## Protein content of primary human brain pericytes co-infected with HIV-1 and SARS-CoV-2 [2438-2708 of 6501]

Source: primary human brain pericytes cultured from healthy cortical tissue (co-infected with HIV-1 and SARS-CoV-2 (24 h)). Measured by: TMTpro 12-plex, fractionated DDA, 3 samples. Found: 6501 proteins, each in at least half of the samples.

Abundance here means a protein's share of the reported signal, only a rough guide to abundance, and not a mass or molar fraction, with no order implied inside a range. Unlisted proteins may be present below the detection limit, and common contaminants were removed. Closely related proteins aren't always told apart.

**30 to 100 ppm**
{"Gene name": "AASDHPPT", "Accession": "Q9NRN7", "Name": "L-aminoadipate-semialdehyde dehydrogenase-phosphopantetheinyl transferase"}
{"Gene name": "ABI1", "Accession": "Q8IZP0", "Name": "Abl interactor 1"}
{"Gene name": "ACTR1A", "Accession": "P61163", "Name": "Alpha-centractin"}
{"Gene name": "ADAM10", "Accession": "O14672", "Name": "Disintegrin and metalloproteinase domain-containing protein 10"}
{"Gene name": "ADGRE5", "Accession": "P48960", "Name": "Adhesion G protein-coupled receptor E5"}
{"Gene name": "ADPGK", "Accession": "Q9BRR6", "Name": "ADP-dependent glucokinase"}
{"Gene name": "AGL", "Accession": "P35573", "Name": "Glycogen debranching enzyme"}
{"Gene name": "AGPAT1", "Accession": "Q99943", "Name": "1-acyl-sn-glycerol-3-phosphate acyltransferase alpha"}
{"Gene name": "AHCTF1", "Accession": "Q8WYP5", "Name": "Protein ELYS"}
{"Gene name": "AKAP9", "Accession": "Q99996", "Name": "A-kinase anchor protein 9"}
{"Gene name": "ALDH16A1", "Accession": "Q8IZ83", "Name": "Aldehyde dehydrogenase family 16 member A1"}
{"Gene name": "ALDH4A1", "Accession": "P30038", "Name": "Delta-1-pyrroline-5-carboxylate dehydrogenase, mitochondrial"}
{"Gene name": "ALG2", "Accession": "Q9H553", "Name": "Alpha-1,3/1,6-mannosyltransferase ALG2"}
{"Gene name": "APOO", "Accession": "Q9BUR5", "Name": "MICOS complex subunit MIC26"}
{"Gene name": "APOOL", "Accession": "Q6UXV4", "Name": "MICOS complex subunit MIC27"}
{"Gene name": "APPL1", "Accession": "Q9UKG1", "Name": "DCC-interacting protein 13-alpha"}
{"Gene name": "ARFIP2", "Accession": "P53365", "Name": "Arfaptin-2"}
{"Gene name": "ARMCX3", "Accession": "Q9UH62", "Name": "Armadillo repeat-containing X-linked protein 3"}
{"Gene name": "ARMT1", "Accession": "Q9H993", "Name": "Damage-control phosphatase ARMT1"}
{"Gene name": "ARPIN", "Accession": "Q7Z6K5", "Name": "Arpin"}
{"Gene name": "ASL", "Accession": "P04424", "Name": "Argininosuccinate lyase"}
{"Gene name": "ASPSCR1", "Accession": "Q9BZE9", "Name": "Tether containing UBX domain for GLUT4"}
{"Gene name": "ATG7", "Accession": "O95352", "Name": "Ubiquitin-like modifier-activating enzyme ATG7"}
{"Gene name": "ATP6AP1", "Accession": "Q15904", "Name": "V-type proton ATPase subunit S1"}
{"Gene name": "ATRX", "Accession": "P46100", "Name": "Transcriptional regulator ATRX"}
{"Gene name": "ATXN2", "Accession": "Q99700", "Name": "Ataxin-2"}
{"Gene name": "B3GAT3", "Accession": "O94766", "Name": "Galactosylgalactosylxylosylprotein 3-beta-glucuronosyltransferase 3"}
{"Gene name": "BABAM1", "Accession": "Q9NWV8", "Name": "BRISC and BRCA1-A complex member 1"}
{"Gene name": "BCCIP", "Accession": "Q9P287", "Name": "BRCA2 and CDKN1A-interacting protein"}
{"Gene name": "BCKDHA", "Accession": "P12694", "Name": "2-oxoisovalerate dehydrogenase subunit alpha, mitochondrial"}
{"Gene name": "BOD1L1", "Accession": "Q8NFC6", "Name": "Biorientation of chromosomes in cell division protein 1-like 1"}
{"Gene name": "BST2", "Accession": "Q10589", "Name": "Bone marrow stromal antigen 2"}
{"Gene name": "BYSL", "Accession": "Q13895", "Name": "Bystin"}
{"Gene name": "CA12", "Accession": "O43570", "Name": "Carbonic anhydrase 12"}
{"Gene name": "CASK", "Accession": "O14936", "Name": "Peripheral plasma membrane protein CASK"}
{"Gene name": "CASP7", "Accession": "P55210", "Name": "Caspase-7"}
{"Gene name": "CC2D1A", "Accession": "Q6P1N0", "Name": "Coiled-coil and C2 domain-containing protein 1A"}
{"Gene name": "CCDC12", "Accession": "Q8WUD4", "Name": "Coiled-coil domain-containing protein 12"}
{"Gene name": "CCDC25", "Accession": "Q86WR0", "Name": "Coiled-coil domain-containing protein 25"}
{"Gene name": "CCDC51", "Accession": "Q96ER9", "Name": "Mitochondrial potassium channel"}
{"Gene name": "CCDC86", "Accession": "Q9H6F5", "Name": "Coiled-coil domain-containing protein 86"}
{"Gene name": "CD14", "Accession": "P08571", "Name": "Monocyte differentiation antigen CD14"}
{"Gene name": "CD55", "Accession": "P08174", "Name": "Complement decay-accelerating factor"}
{"Gene name": "CDC73", "Accession": "Q6P1J9", "Name": "Parafibromin"}
{"Gene name": "CDK5", "Accession": "Q00535", "Name": "Cyclin-dependent kinase 5"}
{"Gene name": "CLCN7", "Accession": "P51798", "Name": "H(+)/Cl(-) exchange transporter 7"}
{"Gene name": "CLMN", "Accession": "Q96JQ2", "Name": "Calmin"}
{"Gene name": "CLMP", "Accession": "Q9H6B4", "Name": "CXADR-like membrane protein"}
{"Gene name": "CLUH", "Accession": "O75153", "Name": "Clustered mitochondria protein homolog"}
{"Gene name": "CNPY4", "Accession": "Q8N129", "Name": "Protein canopy homolog 4"}
{"Gene name": "COPZ1", "Accession": "P61923", "Name": "Coatomer subunit zeta-1"}
{"Gene name": "CPNE1", "Accession": "Q99829", "Name": "Copine-1"}
{"Gene name": "CROT", "Accession": "Q9UKG9", "Name": "Peroxisomal carnitine O-octanoyltransferase"}
{"Gene name": "CSK", "Accession": "P41240", "Name": "Tyrosine-protein kinase CSK"}
{"Gene name": "CSNK1A1", "Accession": "P48729", "Name": "Casein kinase I isoform alpha"}
{"Gene name": "CST3", "Accession": "P01034", "Name": "Cystatin-C"}
{"Gene name": "CSTF2", "Accession": "P33240", "Name": "Cleavage stimulation factor subunit 2"}
{"Gene name": "CTBS", "Accession": "Q01459", "Name": "Di-N-acetylchitobiase"}
{"Gene name": "CWC27", "Accession": "Q6UX04", "Name": "Spliceosome-associated protein CWC27 homolog"}
{"Gene name": "DAB2", "Accession": "P98082", "Name": "Disabled homolog 2"}
{"Gene name": "DCPS", "Accession": "Q96C86", "Name": "m7GpppX diphosphatase"}
{"Gene name": "DCTN6", "Accession": "O00399", "Name": "Dynactin subunit 6"}
{"Gene name": "DDX50", "Accession": "Q9BQ39", "Name": "ATP-dependent RNA helicase DDX50"}
{"Gene name": "DDX54", "Accession": "Q8TDD1", "Name": "ATP-dependent RNA helicase DDX54"}
{"Gene name": "DECR2", "Accession": "Q9NUI1", "Name": "Peroxisomal 2,4-dienoyl-CoA reductase [(3E)-enoyl-CoA-producing]"}
{"Gene name": "DERA", "Accession": "Q9Y315", "Name": "Deoxyribose-phosphate aldolase"}
{"Gene name": "DHFR", "Accession": "P00374", "Name": "Dihydrofolate reductase"}
{"Gene name": "DHX16", "Accession": "O60231", "Name": "Pre-mRNA-splicing factor ATP-dependent RNA helicase DHX16"}
{"Gene name": "DIAPH2", "Accession": "O60879", "Name": "Protein diaphanous homolog 2"}
{"Gene name": "DNAJC5", "Accession": "Q9H3Z4", "Name": "DnaJ homolog subfamily C member 5"}
{"Gene name": "DNASE2", "Accession": "O00115", "Name": "Deoxyribonuclease-2-alpha"}
{"Gene name": "DNPH1", "Accession": "O43598", "Name": "5-hydroxymethyl-dUMP N-hydrolase"}
{"Gene name": "DOCK7", "Accession": "Q96N67", "Name": "Dedicator of cytokinesis protein 7"}
{"Gene name": "ECHDC3", "Accession": "Q96DC8", "Name": "Enoyl-CoA hydratase domain-containing protein 3, mitochondrial"}
{"Gene name": "EIF1AX", "Accession": "P47813", "Name": "Eukaryotic translation initiation factor 1A, X-chromosomal"}
{"Gene name": "EIF2B2", "Accession": "P49770", "Name": "Translation initiation factor eIF2B subunit beta"}
{"Gene name": "ELAC2", "Accession": "Q9BQ52", "Name": "Zinc phosphodiesterase ELAC protein 2"}
{"Gene name": "EMC10", "Accession": "Q5UCC4", "Name": "ER membrane protein complex subunit 10"}
{"Gene name": "ENDOD1", "Accession": "O94919", "Name": "Endonuclease domain-containing 1 protein"}
{"Gene name": "ENSA", "Accession": "O43768", "Name": "Alpha-endosulfine"}
{"Gene name": "EPB41L1", "Accession": "Q9H4G0", "Name": "Band 4.1-like protein 1"}
{"Gene name": "ERLEC1", "Accession": "Q96DZ1", "Name": "Endoplasmic reticulum lectin 1"}
{"Gene name": "EXOSC10", "Accession": "Q01780", "Name": "Exosome complex component 10"}
{"Gene name": "EXOSC7", "Accession": "Q15024", "Name": "Exosome complex component RRP42"}
{"Gene name": "FAF1", "Accession": "Q9UNN5", "Name": "FAS-associated factor 1"}
{"Gene name": "FDXR", "Accession": "P22570", "Name": "NADPH:adrenodoxin oxidoreductase, mitochondrial"}
{"Gene name": "FHL3", "Accession": "Q13643", "Name": "Four and a half LIM domains protein 3"}
{"Gene name": "FKBP14", "Accession": "Q9NWM8", "Name": "Peptidyl-prolyl cis-trans isomerase FKBP14"}
{"Gene name": "FMR1", "Accession": "Q06787", "Name": "Fragile X messenger ribonucleoprotein 1"}
{"Gene name": "FNTA", "Accession": "P49354", "Name": "Protein farnesyltransferase/geranylgeranyltransferase type-1 subunit alpha"}
{"Gene name": "GATAD2B", "Accession": "Q8WXI9", "Name": "Transcriptional repressor p66-beta"}
{"Gene name": "GFM2", "Accession": "Q969S9", "Name": "Ribosome-releasing factor 2, mitochondrial"}
{"Gene name": "GFPT2", "Accession": "O94808", "Name": "Glutamine--fructose-6-phosphate aminotransferase [isomerizing] 2"}
{"Gene name": "GHITM", "Accession": "Q9H3K2", "Name": "Growth hormone-inducible transmembrane protein"}
{"Gene name": "GLRX", "Accession": "P35754", "Name": "Glutaredoxin-1"}
{"Gene name": "GLYR1", "Accession": "Q49A26", "Name": "Cytokine-like nuclear factor N-PAC"}
{"Gene name": "GMDS", "Accession": "O60547", "Name": "GDP-mannose 4,6 dehydratase"}
{"Gene name": "GMPPA", "Accession": "Q96IJ6", "Name": "Mannose-1-phosphate guanylyltransferase regulatory subunit alpha"}
{"Gene name": "GNA13", "Accession": "Q14344", "Name": "Guanine nucleotide-binding protein subunit alpha-13"}
{"Gene name": "GNB1", "Accession": "P62873", "Name": "Guanine nucleotide-binding protein G(I)/G(S)/G(T) subunit beta-1"}
{"Gene name": "GOLGA1", "Accession": "Q92805", "Name": "Golgin subfamily A member 1"}
{"Gene name": "GTPBP1", "Accession": "O00178", "Name": "GTP-binding protein 1"}
{"Gene name": "H2AC21", "Accession": "Q8IUE6", "Name": "Histone H2A type 2-B"}
{"Gene name": "HCLS1", "Accession": "P14317", "Name": "Hematopoietic lineage cell-specific protein"}
{"Gene name": "HDAC1", "Accession": "Q13547", "Name": "Histone deacetylase 1"}
{"Gene name": "HELZ2", "Accession": "Q9BYK8", "Name": "3'-5' exoribonuclease HELZ2"}
{"Gene name": "HNRNPLL", "Accession": "Q8WVV9", "Name": "Heterogeneous nuclear ribonucleoprotein L-like"}
{"Gene name": "IAH1", "Accession": "Q2TAA2", "Name": "Isoamyl acetate-hydrolyzing esterase 1 homolog"}
{"Gene name": "IDI1", "Accession": "Q13907", "Name": "Isopentenyl-diphosphate Delta-isomerase 1"}
{"Gene name": "IFI44", "Accession": "Q8TCB0", "Name": "Interferon-induced protein 44"}
{"Gene name": "IFT27", "Accession": "Q9BW83", "Name": "Intraflagellar transport protein 27 homolog"}
{"Gene name": "IKBKG", "Accession": "Q9Y6K9", "Name": "NF-kappa-B essential modulator"}
{"Gene name": "INTS3", "Accession": "Q68E01", "Name": "Integrator complex subunit 3"}
{"Gene name": "IPO4", "Accession": "Q8TEX9", "Name": "Importin-4"}
{"Gene name": "ISY1", "Accession": "Q9ULR0", "Name": "Pre-mRNA-splicing factor ISY1 homolog"}
{"Gene name": "KCTD12", "Accession": "Q96CX2", "Name": "BTB/POZ domain-containing protein KCTD12"}
{"Gene name": "KDELR1", "Accession": "P24390", "Name": "ER lumen protein-retaining receptor 1"}
{"Gene name": "KDM1A", "Accession": "O60341", "Name": "Lysine-specific histone demethylase 1A"}
{"Gene name": "KDM3B", "Accession": "Q7LBC6", "Name": "Lysine-specific demethylase 3B"}
{"Gene name": "KDSR", "Accession": "Q06136", "Name": "3-ketodihydrosphingosine reductase"}
{"Gene name": "LAMP2", "Accession": "P13473", "Name": "Lysosome-associated membrane glycoprotein 2"}
{"Gene name": "LARP7", "Accession": "Q4G0J3", "Name": "La-related protein 7"}
{"Gene name": "LARS2", "Accession": "Q15031", "Name": "Leucine--tRNA ligase, mitochondrial"}
{"Gene name": "LEMD3", "Accession": "Q9Y2U8", "Name": "Inner nuclear membrane protein Man1"}
{"Gene name": "LGMN", "Accession": "Q99538", "Name": "Legumain"}
{"Gene name": "LIMCH1", "Accession": "Q9UPQ0", "Name": "LIM and calponin homology domains-containing protein 1"}
{"Gene name": "LIPA", "Accession": "P38571", "Name": "Lysosomal acid lipase/cholesteryl ester hydrolase"}
{"Gene name": "LOXL2", "Accession": "Q9Y4K0", "Name": "Lysyl oxidase homolog 2"}
{"Gene name": "LRRC40", "Accession": "Q9H9A6", "Name": "Leucine-rich repeat-containing protein 40"}
{"Gene name": "LSM12", "Accession": "Q3MHD2", "Name": "Protein LSM12"}
{"Gene name": "LSM14A", "Accession": "Q8ND56", "Name": "Protein LSM14 homolog A"}
{"Gene name": "LSM3", "Accession": "P62310", "Name": "U6 snRNA-associated Sm-like protein LSm3"}
{"Gene name": "LSM4", "Accession": "Q9Y4Z0", "Name": "U6 snRNA-associated Sm-like protein LSm4"}
{"Gene name": "LSM8", "Accession": "O95777", "Name": "U6 snRNA-associated Sm-like protein LSm8"}
{"Gene name": "MAIP1", "Accession": "Q8WWC4", "Name": "m-AAA protease-interacting protein 1, mitochondrial"}
{"Gene name": "MAN1A1", "Accession": "P33908", "Name": "Mannosyl-oligosaccharide 1,2-alpha-mannosidase IA"}
{"Gene name": "MAP2K2", "Accession": "P36507", "Name": "Dual specificity mitogen-activated protein kinase kinase 2"}
{"Gene name": "MAP3K5", "Accession": "Q99683", "Name": "Mitogen-activated protein kinase kinase kinase 5"}
{"Gene name": "MCCC1", "Accession": "Q96RQ3", "Name": "Methylcrotonoyl-CoA carboxylase subunit alpha, mitochondrial"}
{"Gene name": "MECR", "Accession": "Q9BV79", "Name": "Enoyl-[acyl-carrier-protein] reductase, mitochondrial"}
{"Gene name": "MICALL1", "Accession": "Q8N3F8", "Name": "MICAL-like protein 1"}
{"Gene name": "MINPP1", "Accession": "Q9UNW1", "Name": "Multiple inositol polyphosphate phosphatase 1"}
{"Gene name": "MMS19", "Accession": "Q96T76", "Name": "MMS19 nucleotide excision repair protein homolog"}
{"Gene name": "MPG", "Accession": "P29372", "Name": "DNA-3-methyladenine glycosylase"}
{"Gene name": "MRPL46", "Accession": "Q9H2W6", "Name": "Large ribosomal subunit protein mL46"}
{"Gene name": "MRPL50", "Accession": "Q8N5N7", "Name": "Large ribosomal subunit protein mL50"}
{"Gene name": "MSANTD3", "Accession": "Q96H12", "Name": "Myb/SANT-like DNA-binding domain-containing protein 3"}
{"Gene name": "MSH6", "Accession": "P52701", "Name": "DNA mismatch repair protein Msh6"}
{"Gene name": "MSRB2", "Accession": "Q9Y3D2", "Name": "Methionine-R-sulfoxide reductase B2, mitochondrial"}
{"Gene name": "MTIF3", "Accession": "Q9H2K0", "Name": "Translation initiation factor IF-3, mitochondrial"}
{"Gene name": "MTMR6", "Accession": "Q9Y217", "Name": "Phosphatidylinositol-3,5-bisphosphate 3-phosphatase MTMR6"}
{"Gene name": "MTX2", "Accession": "O75431", "Name": "Metaxin-2"}
{"Gene name": "MYO1B", "Accession": "O43795", "Name": "Unconventional myosin-Ib"}
{"Gene name": "MYO9B", "Accession": "Q13459", "Name": "Unconventional myosin-IXb"}
{"Gene name": "NABP2", "Accession": "Q9BQ15", "Name": "SOSS complex subunit B1"}
{"Gene name": "NAGA", "Accession": "P17050", "Name": "Alpha-N-acetylgalactosaminidase"}
{"Gene name": "NDUFA6", "Accession": "P56556", "Name": "NADH dehydrogenase [ubiquinone] 1 alpha subcomplex subunit 6"}
{"Gene name": "NFU1", "Accession": "Q9UMS0", "Name": "NFU1 iron-sulfur cluster scaffold homolog, mitochondrial"}
{"Gene name": "NHLRC2", "Accession": "Q8NBF2", "Name": "NHL repeat-containing protein 2"}
{"Gene name": "NIF3L1", "Accession": "Q9GZT8", "Name": "NIF3-like protein 1"}
{"Gene name": "NIPSNAP2", "Accession": "O75323", "Name": "Protein NipSnap homolog 2"}
{"Gene name": "NOC3L", "Accession": "Q8WTT2", "Name": "Nucleolar complex protein 3 homolog"}
{"Gene name": "NSRP1", "Accession": "Q9H0G5", "Name": "Nuclear speckle splicing regulatory protein 1"}
{"Gene name": "NTPCR", "Accession": "Q9BSD7", "Name": "Cancer-related nucleoside-triphosphatase"}
{"Gene name": "NUP160", "Accession": "Q12769", "Name": "Nuclear pore complex protein Nup160"}
{"Gene name": "NUP58", "Accession": "Q9BVL2", "Name": "Nucleoporin p58/p45"}
{"Gene name": "PANK4", "Accession": "Q9NVE7", "Name": "4'-phosphopantetheine phosphatase"}
{"Gene name": "PAPOLA", "Accession": "P51003", "Name": "Poly(A) polymerase alpha"}
{"Gene name": "PAPSS2", "Accession": "O95340", "Name": "Bifunctional 3'-phosphoadenosine 5'-phosphosulfate synthase 2"}
{"Gene name": "PBK", "Accession": "Q96KB5", "Name": "Lymphokine-activated killer T-cell-originated protein kinase"}
{"Gene name": "PCYT2", "Accession": "Q99447", "Name": "Ethanolamine-phosphate cytidylyltransferase"}
{"Gene name": "PDGFRA", "Accession": "P16234", "Name": "Platelet-derived growth factor receptor alpha"}
{"Gene name": "PDP1", "Accession": "Q9P0J1", "Name": "[Pyruvate dehydrogenase [acetyl-transferring]]-phosphatase 1, mitochondrial"}
{"Gene name": "PELO", "Accession": "Q9BRX2", "Name": "Protein pelota homolog"}
{"Gene name": "PHYH", "Accession": "O14832", "Name": "Phytanoyl-CoA dioxygenase, peroxisomal"}
{"Gene name": "PKN2", "Accession": "Q16513", "Name": "Serine/threonine-protein kinase N2"}
{"Gene name": "PLXND1", "Accession": "Q9Y4D7", "Name": "Plexin-D1"}
{"Gene name": "POLDIP3", "Accession": "Q9BY77", "Name": "Polymerase delta-interacting protein 3"}
{"Gene name": "PPIL3", "Accession": "Q9H2H8", "Name": "Peptidyl-prolyl cis-trans isomerase-like 3"}
{"Gene name": "PPP1CB", "Accession": "P62140", "Name": "Serine/threonine-protein phosphatase PP1-beta catalytic subunit"}
{"Gene name": "PPP1R9B", "Accession": "Q96SB3", "Name": "Neurabin-2"}
{"Gene name": "PPP6R3", "Accession": "Q5H9R7", "Name": "Serine/threonine-protein phosphatase 6 regulatory subunit 3"}
{"Gene name": "PRAF2", "Accession": "O60831", "Name": "PRA1 family protein 2"}
{"Gene name": "PRKAG1", "Accession": "P54619", "Name": "5'-AMP-activated protein kinase subunit gamma-1"}
{"Gene name": "PRKRA", "Accession": "O75569", "Name": "Interferon-inducible double-stranded RNA-dependent protein kinase activator A"}
{"Gene name": "PSMG1", "Accession": "O95456", "Name": "Proteasome assembly chaperone 1"}
{"Gene name": "PUM3", "Accession": "Q15397", "Name": "Pumilio homolog 3"}
{"Gene name": "PYCR2", "Accession": "Q96C36", "Name": "Pyrroline-5-carboxylate reductase 2"}
{"Gene name": "RAB5B", "Accession": "P61020", "Name": "Ras-related protein Rab-5B"}
{"Gene name": "RAC2", "Accession": "P15153", "Name": "Ras-related C3 botulinum toxin substrate 2"}
{"Gene name": "RAD21", "Accession": "O60216", "Name": "Double-strand-break repair protein rad21 homolog"}
{"Gene name": "RALBP1", "Accession": "Q15311", "Name": "RalA-binding protein 1"}
{"Gene name": "RAP1B", "Accession": "P61224", "Name": "Ras-related protein Rap-1b"}
{"Gene name": "RBBP6", "Accession": "Q7Z6E9", "Name": "E3 ubiquitin-protein ligase RBBP6"}
{"Gene name": "RBCK1", "Accession": "Q9BYM8", "Name": "RanBP-type and C3HC4-type zinc finger-containing protein 1"}
{"Gene name": "RBX1", "Accession": "P62877", "Name": "E3 ubiquitin-protein ligase RBX1"}
{"Gene name": "RELCH", "Accession": "Q9P260", "Name": "RAB11-binding protein RELCH"}
{"Gene name": "RFC2", "Accession": "P35250", "Name": "Replication factor C subunit 2"}
{"Gene name": "RFTN1", "Accession": "Q14699", "Name": "Raftlin"}
{"Gene name": "RIC8A", "Accession": "Q9NPQ8", "Name": "Chaperone Ric-8A"}
{"Gene name": "RNF114", "Accession": "Q9Y508", "Name": "E3 ubiquitin-protein ligase RNF114"}
{"Gene name": "RNF20", "Accession": "Q5VTR2", "Name": "E3 ubiquitin-protein ligase BRE1A"}
{"Gene name": "RNF214", "Accession": "Q8ND24", "Name": "RING finger protein 214"}
{"Gene name": "RP2", "Accession": "O75695", "Name": "Protein XRP2"}
{"Gene name": "RPF2", "Accession": "Q9H7B2", "Name": "Ribosome production factor 2 homolog"}
{"Gene name": "RPS26", "Accession": "P62854", "Name": "Small ribosomal subunit protein eS26"}
{"Gene name": "RPS27", "Accession": "P42677", "Name": "Small ribosomal subunit protein eS27"}
{"Gene name": "RPS6KA3", "Accession": "P51812", "Name": "Ribosomal protein S6 kinase alpha-3"}
{"Gene name": "RRAGC", "Accession": "Q9HB90", "Name": "Ras-related GTP-binding protein C"}
{"Gene name": "RRAS2", "Accession": "P62070", "Name": "Ras-related protein R-Ras2"}
{"Gene name": "RRP9", "Accession": "O43818", "Name": "U3 small nucleolar RNA-interacting protein 2"}
{"Gene name": "RTF1", "Accession": "Q92541", "Name": "RNA polymerase-associated protein RTF1 homolog"}
{"Gene name": "SDAD1", "Accession": "Q9NVU7", "Name": "Protein SDA1 homolog"}
{"Gene name": "SDF2L1", "Accession": "Q9HCN8", "Name": "Stromal cell-derived factor 2-like protein 1"}
{"Gene name": "SEC23B", "Accession": "Q15437", "Name": "Protein transport protein Sec23B"}
{"Gene name": "SF3B6", "Accession": "Q9Y3B4", "Name": "Splicing factor 3B subunit 6"}
{"Gene name": "SHC1", "Accession": "P29353", "Name": "SHC-transforming protein 1"}
{"Gene name": "SIAE", "Accession": "Q9HAT2", "Name": "Sialate O-acetylesterase"}
{"Gene name": "SMN1", "Accession": "Q16637", "Name": "Survival motor neuron protein"}
{"Gene name": "SORBS3", "Accession": "O60504", "Name": "Vinexin"}
{"Gene name": "SPATA20", "Accession": "Q8TB22", "Name": "Spermatogenesis-associated protein 20"}
{"Gene name": "SPECC1L", "Accession": "Q69YQ0", "Name": "Cytospin-A"}
{"Gene name": "SRFBP1", "Accession": "Q8NEF9", "Name": "Serum response factor-binding protein 1"}
{"Gene name": "SRPK1", "Accession": "Q96SB4", "Name": "SRSF protein kinase 1"}
{"Gene name": "SSR1", "Accession": "P43307", "Name": "Translocon-associated protein subunit alpha"}
{"Gene name": "SSR3", "Accession": "Q9UNL2", "Name": "Translocon-associated protein subunit gamma"}
{"Gene name": "STK39", "Accession": "Q9UEW8", "Name": "STE20/SPS1-related proline-alanine-rich protein kinase"}
{"Gene name": "STX18", "Accession": "Q9P2W9", "Name": "Syntaxin-18"}
{"Gene name": "STX2", "Accession": "P32856", "Name": "Syntaxin-2"}
{"Gene name": "STX8", "Accession": "Q9UNK0", "Name": "Syntaxin-8"}
{"Gene name": "SULT1B1", "Accession": "O43704", "Name": "Sulfotransferase 1B1"}
{"Gene name": "SUN1", "Accession": "O94901", "Name": "SUN domain-containing protein 1"}
{"Gene name": "TATDN1", "Accession": "Q6P1N9", "Name": "Deoxyribonuclease TATDN1"}
{"Gene name": "TBC1D10A", "Accession": "Q9BXI6", "Name": "TBC1 domain family member 10A"}
{"Gene name": "TBC1D15", "Accession": "Q8TC07", "Name": "TBC1 domain family member 15"}
{"Gene name": "TBC1D5", "Accession": "Q92609", "Name": "TBC1 domain family member 5"}
{"Gene name": "TBC1D9B", "Accession": "Q66K14", "Name": "TBC1 domain family member 9B"}
{"Gene name": "TBCE", "Accession": "Q15813", "Name": "Tubulin-specific chaperone E"}
{"Gene name": "TCEAL3", "Accession": "Q969E4", "Name": "Transcription elongation factor A protein-like 3"}
{"Gene name": "TEX264", "Accession": "Q9Y6I9", "Name": "Testis-expressed protein 264"}
{"Gene name": "THY1", "Accession": "P04216", "Name": "Thy-1 membrane glycoprotein"}
{"Gene name": "TIA1", "Accession": "P31483", "Name": "Cytotoxic granule associated RNA binding protein TIA1"}
{"Gene name": "TIMM9", "Accession": "Q9Y5J7", "Name": "Mitochondrial import inner membrane translocase subunit Tim9"}
{"Gene name": "TM9SF1", "Accession": "O15321", "Name": "Transmembrane 9 superfamily member 1"}
{"Gene name": "TMEM165", "Accession": "Q9HC07", "Name": "Putative divalent cation/proton antiporter TMEM165"}
{"Gene name": "TPMT", "Accession": "P51580", "Name": "Thiopurine S-methyltransferase"}
{"Gene name": "TRIR", "Accession": "Q9BQ61", "Name": "Telomerase RNA component interacting RNase"}
{"Gene name": "TRMT112", "Accession": "Q9UI30", "Name": "Multifunctional methyltransferase subunit TRM112-like protein"}
{"Gene name": "TRMT6", "Accession": "Q9UJA5", "Name": "tRNA (adenine(58)-N(1))-methyltransferase non-catalytic subunit TRM6"}
{"Gene name": "TSPYL1", "Accession": "Q9H0U9", "Name": "Testis-specific Y-encoded-like protein 1"}
{"Gene name": "TSSC4", "Accession": "Q9Y5U2", "Name": "U5 small nuclear ribonucleoprotein TSSC4"}
{"Gene name": "TXNRD2", "Accession": "Q9NNW7", "Name": "Thioredoxin reductase 2, mitochondrial"}
{"Gene name": "UBE3A", "Accession": "Q05086", "Name": "Ubiquitin-protein ligase E3A"}
{"Gene name": "UBL4A", "Accession": "P11441", "Name": "Ubiquitin-like protein 4A"}
{"Gene name": "UBR5", "Accession": "O95071", "Name": "E3 ubiquitin-protein ligase UBR5"}
{"Gene name": "UBXN6", "Accession": "Q9BZV1", "Name": "UBX domain-containing protein 6"}
{"Gene name": "UFSP2", "Accession": "Q9NUQ7", "Name": "Ufm1-specific protease 2"}
{"Gene name": "USE1", "Accession": "Q9NZ43", "Name": "Vesicle transport protein USE1"}
{"Gene name": "USP39", "Accession": "Q53GS9", "Name": "Ubiquitin carboxyl-terminal hydrolase 39"}
{"Gene name": "UTP20", "Accession": "O75691", "Name": "Small subunit processome component 20 homolog"}
{"Gene name": "VPS33A", "Accession": "Q96AX1", "Name": "Vacuolar protein sorting-associated protein 33A"}
{"Gene name": "VPS4A", "Accession": "Q9UN37", "Name": "Vacuolar protein sorting-associated protein 4A"}
{"Gene name": "VWA8", "Accession": "A3KMH1", "Name": "von Willebrand factor A domain-containing protein 8"}
{"Gene name": "WASH2P", "Accession": "Q6VEQ5", "Name": "WAS protein family homolog 2"}
{"Gene name": "WDR11", "Accession": "Q9BZH6", "Name": "WD repeat-containing protein 11"}
{"Gene name": "WDR18", "Accession": "Q9BV38", "Name": "WD repeat-containing protein 18"}
{"Gene name": "WDR26", "Accession": "Q9H7D7", "Name": "WD repeat-containing protein 26"}
{"Gene name": "XPNPEP3", "Accession": "Q9NQH7", "Name": "Xaa-Pro aminopeptidase 3"}
{"Gene name": "XRCC1", "Accession": "P18887", "Name": "DNA repair protein XRCC1"}
{"Gene name": "YTHDF2", "Accession": "Q9Y5A9", "Name": "YTH domain-containing family protein 2"}
{"Gene name": "ZNF330", "Accession": "Q9Y3S2", "Name": "Zinc finger protein 330"}